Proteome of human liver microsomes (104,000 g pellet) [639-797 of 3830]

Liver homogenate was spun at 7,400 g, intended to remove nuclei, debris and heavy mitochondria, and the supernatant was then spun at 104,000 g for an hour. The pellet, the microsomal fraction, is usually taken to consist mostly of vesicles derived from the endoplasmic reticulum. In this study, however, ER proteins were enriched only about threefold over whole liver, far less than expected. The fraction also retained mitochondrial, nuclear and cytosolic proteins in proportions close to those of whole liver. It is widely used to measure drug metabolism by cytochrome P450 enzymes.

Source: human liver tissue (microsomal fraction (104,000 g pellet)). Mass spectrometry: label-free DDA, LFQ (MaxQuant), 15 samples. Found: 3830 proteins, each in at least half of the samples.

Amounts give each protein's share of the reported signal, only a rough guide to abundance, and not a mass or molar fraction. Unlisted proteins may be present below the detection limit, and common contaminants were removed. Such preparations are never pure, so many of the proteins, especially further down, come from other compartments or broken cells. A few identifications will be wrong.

| gene | name | abundance (%) | found in | annotated in |
| --- | --- | --- | --- | --- |
| PSMC5 | 26S proteasome regulatory subunit 8 | 0.027 | 15/15 | cytoplasm and nucleus |
| APOC2 | Apolipoprotein C-II | 0.027 | 15/15 | secreted |
| ACOT13 | Acyl-coenzyme A thioesterase 13 | 0.027 | 15/15 | cytoplasm and cytosol |
| KMO | Kynurenine 3-monooxygenase | 0.027 | 15/15 | mitochondrion |
| AFG3L2 | Mitochondrial inner membrane m-AAA protease component AFG3L2 | 0.027 | 15/15 | mitochondrion |
| ECHDC2 | Enoyl-CoA hydratase domain-containing protein 2, mitochondrial | 0.027 | 15/15 | mitochondrion |
| MYO1C | Unconventional myosin-Ic | 0.027 | 15/15 | cytoplasm and nucleus |
| CNPY2 | Canopy FGF signaling regulator 2 | 0.027 | 15/15 |  |
| COMT | Catechol O-methyltransferase | 0.027 | 15/15 | cytoplasm and cell membrane |
| LGALS4 | Galectin-4 | 0.027 | 15/15 |  |
| RPL36AL | Ribosomal protein eL42-like | 0.027 | 15/15 | cytoplasm |
| TMED9 | Transmembrane emp24 domain-containing protein 9 | 0.027 | 15/15 | endoplasmic reticulum and Golgi |
| HIBCH | 3-hydroxyisobutyryl-CoA hydrolase, mitochondrial | 0.027 | 15/15 | mitochondrion |
| FLNA | Filamin-A | 0.026 | 15/15 | cytoplasm and cell cortex |
| LRRC47 | Leucine-rich repeat-containing protein 47 | 0.026 | 15/15 |  |
| HSDL2 | Hydroxysteroid dehydrogenase-like protein 2 | 0.026 | 15/15 | peroxisome and mitochondrion |
| COX7A2 | Cytochrome c oxidase subunit 7A2, mitochondrial | 0.026 | 15/15 | mitochondrion |
| FAM120A | Constitutive coactivator of PPAR-gamma-like protein 1 | 0.026 | 15/15 | cytoplasm and cell membrane |
| EIF4G1 | Eukaryotic translation initiation factor 4 gamma 1 | 0.026 | 15/15 | cytoplasm and nucleus |
| ITIH4 | Inter-alpha-trypsin inhibitor heavy chain H4 | 0.026 | 15/15 | secreted |
| CTNNA1 | Catenin alpha-1 | 0.026 | 15/15 | cytoplasm and cytoskeleton |
| LAMP1 | Lysosome-associated membrane glycoprotein 1 | 0.026 | 15/15 | lysosome and endosome membrane |
| NCLN | BOS complex subunit NCLN | 0.026 | 15/15 | endoplasmic reticulum |
| NDUFS3 | NADH dehydrogenase [ubiquinone] iron-sulfur protein 3, mitochondrial | 0.026 | 15/15 | mitochondrion |
| ANXA7 | Annexin A7 | 0.026 | 15/15 |  |
| AIG1 | Androgen-induced gene 1 protein | 0.026 | 15/15 | cell membrane |
| ITIH1 | Inter-alpha-trypsin inhibitor heavy chain H1 | 0.025 | 15/15 | secreted |
| EZR | Ezrin | 0.025 | 15/15 | apical cell membrane and cell projection |
| IQGAP1 | Ras GTPase-activating-like protein IQGAP1 | 0.025 | 15/15 | cell membrane and nucleus |
| CTSG | Cathepsin G | 0.025 | 15/15 | cell membrane and cytoplasmic granule |
| EPHX2 | Bifunctional epoxide hydrolase 2 | 0.025 | 15/15 | cytoplasm and peroxisome |
| PSMC4 | 26S proteasome regulatory subunit 6B | 0.025 | 15/15 | cytoplasm and nucleus |
| CD14 | Monocyte differentiation antigen CD14 | 0.025 | 15/15 | cell membrane and secreted |
| GSTA1 | Glutathione S-transferase A1 | 0.025 | 15/15 | cytoplasm |
| PSMC2 | 26S proteasome regulatory subunit 7 | 0.025 | 15/15 | cytoplasm |
| SEC11A | Signal peptidase complex catalytic subunit SEC11A | 0.025 | 15/15 | endoplasmic reticulum |
| ITGB1 | Integrin beta-1 | 0.025 | 15/15 | cell membrane and cell projection |
| HPX | Hemopexin | 0.025 | 15/15 | secreted |
| GPT | Alanine aminotransferase 1 | 0.025 | 15/15 | cytoplasm |
| A1BG | Alpha-1B-glycoprotein | 0.025 | 15/15 | secreted |
| TMEM97 | Sigma intracellular receptor 2 | 0.025 | 15/15 | rough endoplasmic reticulum membrane and nucleus |
| AP1M1 | AP-1 complex subunit mu-1 | 0.025 | 15/15 | Golgi and cytoplasmic vesicle |
| PSMB4 | Proteasome subunit beta type-4 | 0.025 | 15/15 | cytoplasm and nucleus |
| PRODH2 | Hydroxyproline dehydrogenase | 0.025 | 15/15 |  |
| XRCC6 | X-ray repair cross-complementing protein 6 | 0.025 | 15/15 | nucleus and chromosome |
| ITIH2 | Inter-alpha-trypsin inhibitor heavy chain H2 | 0.025 | 15/15 | secreted |
| MPST | 3-mercaptopyruvate sulfurtransferase | 0.025 | 15/15 | cytoplasm and mitochondrion |
| MVP | Major vault protein | 0.025 | 15/15 | cytoplasm and nucleus |
| HNRNPA3 | Heterogeneous nuclear ribonucleoprotein A3 | 0.024 | 15/15 | nucleus |
| SOD2 | Superoxide dismutase [Mn], mitochondrial | 0.024 | 15/15 | mitochondrion |
| FAM162A | Protein FAM162A | 0.024 | 15/15 | mitochondrion |
| RPS21 | Small ribosomal subunit protein eS21 | 0.024 | 15/15 | cytoplasm and cytosol |
| ARCN1 | Coatomer subunit delta | 0.024 | 15/15 | cytoplasm and Golgi |
| TGM2 | Protein-glutamine gamma-glutamyltransferase 2 | 0.024 | 15/15 | cytoplasm and cytosol |
| CYP4F2 | Cytochrome P450 4F2 | 0.024 | 15/15 | microsome membrane and endoplasmic reticulum |
| SULT2A1 | Sulfotransferase 2A1 | 0.024 | 15/15 | cytoplasm |
| ATP5IF1 | ATPase inhibitor, mitochondrial | 0.024 | 15/15 | mitochondrion |
| CLUH | Clustered mitochondria homolog | 0.024 | 15/15 |  |
| ODR4 | Protein odr-4 homolog | 0.024 | 15/15 | membrane |
| PDZK1/PDZK1P1 | Na(+)/H(+) exchange regulatory cofactor NHE-RF3 | 0.024 | 15/15 | membrane and cell membrane |
| SGPL1 | Sphingosine-1-phosphate lyase 1 | 0.024 | 15/15 | endoplasmic reticulum |
| AKR7A3 | Aldo-keto reductase family 7 member A3 | 0.024 | 15/15 | cytoplasm |
| SEC24D | Protein transport protein Sec24D | 0.024 | 15/15 | cytoplasmic vesicle and copii-coated vesicle membrane |
| CTSB | Cathepsin B | 0.024 | 15/15 | lysosome and melanosome |
| PSMA4 | Proteasome subunit alpha type-4 | 0.024 | 15/15 | cytoplasm and nucleus |
| CHDH | Choline dehydrogenase, mitochondrial | 0.024 | 15/15 | mitochondrion |
| IGKV3-20 | Immunoglobulin kappa variable 3-20 | 0.024 | 15/15 | secreted and cell membrane |
| ADH5 | Alcohol dehydrogenase class-3 | 0.023 | 15/15 | cytoplasm |
| RTN3 | Reticulon-3 | 0.023 | 15/15 | endoplasmic reticulum and Golgi |
| AHCY | Adenosylhomocysteinase | 0.023 | 15/15 | cytoplasm and melanosome |
| SARDH | Sarcosine dehydrogenase, mitochondrial | 0.023 | 15/15 | mitochondrion |
| EIF2S3/EIF2S3B | Eukaryotic translation initiation factor 2 subunit 3 | 0.023 | 15/15 | cytoplasm and cytosol |
| OGDHL | 2-oxoglutarate dehydrogenase-like, mitochondrial | 0.023 | 15/15 | mitochondrion |
| SSR4 | Translocon-associated protein subunit delta | 0.023 | 15/15 | endoplasmic reticulum |
| HNRNPU | Heterogeneous nuclear ribonucleoprotein U | 0.023 | 15/15 | nucleus and chromosome |
| CFB | Complement factor B | 0.023 | 15/15 | secreted and cell surface |
| CD163 | Scavenger receptor cysteine-rich type 1 protein M130 | 0.023 | 15/15 | secreted and cell membrane |
| AKR1D1 | Aldo-keto reductase family 1 member D1 | 0.023 | 15/15 | cytoplasm |
| ATAD3A/ATAD3B | ATPase family AAA domain-containing protein 3A | 0.023 | 15/15 | mitochondrion |
| ABCB11 | Bile salt export pump | 0.023 | 15/15 | apical cell membrane and recycling endosome membrane |
| RAB11B | Ras-related protein Rab-11B | 0.023 | 15/15 | recycling endosome membrane and cytoplasmic vesicle |
| PSMD13 | 26S proteasome non-ATPase regulatory subunit 13 | 0.023 | 15/15 |  |
| LACTB | Serine beta-lactamase-like protein LACTB, mitochondrial | 0.023 | 15/15 | mitochondrion |
| HADH | Hydroxyacyl-coenzyme A dehydrogenase, mitochondrial | 0.023 | 15/15 | mitochondrion |
| PRRC1 | Protein PRRC1 | 0.023 | 15/15 | Golgi and cytoplasm |
| TRIM25 | E3 ubiquitin/ISG15 ligase TRIM25 | 0.023 | 15/15 | cytoplasm and stress granule |
| APOA2 | Apolipoprotein A-II | 0.023 | 15/15 | secreted |
| SUOX | Sulfite oxidase, mitochondrial | 0.023 | 15/15 | mitochondrion |
| SPCS3 | Signal peptidase complex subunit 3 | 0.023 | 15/15 | endoplasmic reticulum |
| SERPINH1 | Serpin H1 | 0.022 | 15/15 | endoplasmic reticulum |
| RPL37A | Large ribosomal subunit protein eL43 | 0.022 | 15/15 | cytoplasm |
| H1-4 | Histone H1.4 | 0.022 | 15/15 | nucleus and chromosome |
| ACADM | Medium-chain specific acyl-CoA dehydrogenase, mitochondrial | 0.022 | 15/15 | mitochondrion |
| ERG28 | Ergosterol biosynthetic protein 28 homolog | 0.022 | 15/15 | endoplasmic reticulum |
| MPC1 | Mitochondrial pyruvate carrier 1 | 0.022 | 15/15 | mitochondrion |
| NDUFS2 | NADH dehydrogenase [ubiquinone] iron-sulfur protein 2, mitochondrial | 0.022 | 15/15 | mitochondrion |
| BCAP29 | B-cell receptor-associated protein 29 | 0.022 | 15/15 | endoplasmic reticulum |
| EEF1D | Elongation factor 1-delta | 0.022 | 15/15 | nucleus |
| MAGT1 | Dolichyl-diphosphooligosaccharide--protein glycosyltransferase subunit MAGT1 | 0.022 | 15/15 | cell membrane and endoplasmic reticulum |
| PSMD6 | 26S proteasome non-ATPase regulatory subunit 6 | 0.022 | 15/15 |  |
| STOML2 | Stomatin-like protein 2, mitochondrial | 0.022 | 15/15 | cell membrane and mitochondrion |
| RAB13 | Ras-related protein Rab-13 | 0.022 | 15/15 | cell membrane and cytoplasmic vesicle membrane |
| PSMC3 | 26S proteasome regulatory subunit 6A | 0.022 | 15/15 | cytoplasm and nucleus |
| RBP4 | Retinol-binding protein 4 | 0.022 | 15/15 | secreted |
| PGAM1 | Phosphoglycerate mutase 1 | 0.022 | 15/15 |  |
| PTBP1 | Polypyrimidine tract-binding protein 1 | 0.022 | 15/15 | nucleus |
| CISD1 | CDGSH iron-sulfur domain-containing protein 1 | 0.022 | 15/15 | mitochondrion |
| ARF4 | ADP-ribosylation factor 4 | 0.021 | 15/15 | Golgi and membrane |
| ATP5ME | ATP synthase F(0) complex subunit e, mitochondrial | 0.021 | 15/15 | mitochondrion |
| XRCC5 | X-ray repair cross-complementing protein 5 | 0.021 | 15/15 | nucleus and nucleolus |
| PRKAG1 | 5'-AMP-activated protein kinase subunit gamma-1 | 0.021 | 15/15 |  |
| YWHAG | 14-3-3 protein gamma | 0.021 | 15/15 | cytoplasm and cytosol |
| PRKDC | DNA-dependent protein kinase catalytic subunit | 0.021 | 15/15 | nucleus and nucleolus |
| NUCB2 | Nucleobindin-2 | 0.021 | 15/15 | Golgi and membrane |
| DECR2 | Peroxisomal 2,4-dienoyl-CoA reductase [(3E)-enoyl-CoA-producing] | 0.021 | 15/15 | peroxisome |
| ARSD | Arylsulfatase D | 0.021 | 15/15 | lysosome |
| EIF3F | Eukaryotic translation initiation factor 3 subunit F | 0.021 | 15/15 | cytoplasm |
| PMPCA | Mitochondrial-processing peptidase subunit alpha | 0.021 | 15/15 | mitochondrion |
| ASAH1 | Acid ceramidase | 0.021 | 15/15 | lysosome and secreted |
| B2M | Beta-2-microglobulin | 0.021 | 15/15 | secreted and cell surface |
| NMT1 | Glycylpeptide N-tetradecanoyltransferase 1 | 0.021 | 15/15 | cytoplasm and cytosol |
| TXN | Thioredoxin | 0.021 | 15/15 | nucleus and cytoplasm |
| HNRNPC | Heterogeneous nuclear ribonucleoproteins C1/C2 | 0.021 | 15/15 | nucleus |
| ABHD14B | Putative protein-lysine deacylase ABHD14B | 0.021 | 15/15 | cytoplasm and nucleus |
| MESD | LRP chaperone MESD | 0.021 | 15/15 | endoplasmic reticulum |
| DDT/DDTL | D-dopachrome decarboxylase | 0.021 | 15/15 | cytoplasm |
| ALDH5A1 | Succinate-semialdehyde dehydrogenase, mitochondrial | 0.02 | 15/15 | mitochondrion |
| CLEC4M | C-type lectin domain family 4 member M | 0.02 | 15/15 | cell membrane and secreted |
| FDFT1 | Squalene synthase | 0.02 | 15/15 | endoplasmic reticulum |
| CDK5RAP3 | CDK5 regulatory subunit-associated protein 3 | 0.02 | 15/15 | endoplasmic reticulum and cytoplasm |
| CAP1 | Adenylyl cyclase-associated protein 1 | 0.02 | 15/15 | cell membrane |
| SNTB1 | Beta-1-syntrophin | 0.02 | 15/15 | cell membrane and sarcolemma |
| HSD17B8 | (3R)-3-hydroxyacyl-CoA dehydrogenase | 0.02 | 15/15 | mitochondrion |
| DYSF | Dysferlin | 0.02 | 15/15 | cell membrane and sarcolemma |
| YBX1 | Y-box-binding protein 1 | 0.02 | 15/15 | cytoplasm and nucleus |
| AGT | Angiotensinogen | 0.02 | 15/15 | secreted |
| TMED5 | Transmembrane emp24 domain-containing protein 5 | 0.02 | 15/15 | endoplasmic reticulum and Golgi |
| UGT2A3 | UDP-glucuronosyltransferase 2A3 | 0.02 | 15/15 | membrane |
| PSMB6 | Proteasome subunit beta type-6 | 0.02 | 15/15 | cytoplasm and nucleus |
| EGFR | Epidermal growth factor receptor | 0.02 | 15/15 | cell membrane and endoplasmic reticulum |
| PDGFRB | Platelet-derived growth factor receptor beta | 0.02 | 15/15 | cell membrane and cytoplasmic vesicle |
| PHYH | Phytanoyl-CoA dioxygenase, peroxisomal | 0.02 | 15/15 | peroxisome |
| RHOA | Transforming protein RhoA | 0.02 | 15/15 | cell membrane and cytoplasm |
| TTR | Transthyretin | 0.02 | 15/15 | secreted and cytoplasm |
| ALAD | Delta-aminolevulinic acid dehydratase | 0.02 | 15/15 | cytoplasm and cytosol |
| CFL1 | Cofilin-1 | 0.02 | 15/15 | nucleus and cytoplasm |
| DBI | Acyl-CoA-binding protein | 0.02 | 15/15 | endoplasmic reticulum and Golgi |
| FLOT1 | Flotillin-1 | 0.02 | 15/15 | cell membrane and endosome |
| SSR3 | Translocon-associated protein subunit gamma | 0.02 | 15/15 | endoplasmic reticulum |
| GLUL | Glutamine synthetase | 0.02 | 15/15 | cytoplasm and cytosol |
| SEL1L | Protein sel-1 homolog 1 | 0.02 | 15/15 | endoplasmic reticulum |
| TUBB | Tubulin beta chain | 0.02 | 15/15 | cytoplasm and cytoskeleton |
| C5 | Complement C5 | 0.02 | 15/15 | secreted and target cell membrane |
| HSPA6/HSPA7 | Heat shock 70 kDa protein 6 | 0.02 | 11/15 |  |
| CHCHD3 | MICOS complex subunit MIC19 | 0.02 | 15/15 | mitochondrion and cytoplasm |
| PSMB3 | Proteasome subunit beta type-3 | 0.02 | 15/15 | cytoplasm and nucleus |
| HNRNPR | Heterogeneous nuclear ribonucleoprotein R | 0.019 | 15/15 | nucleus and microsome |
| CYP20A1 | Cytochrome P450 20A1 | 0.019 | 15/15 | membrane |
| TMX1 | Thioredoxin-related transmembrane protein 1 | 0.019 | 15/15 | endoplasmic reticulum and mitochondrion |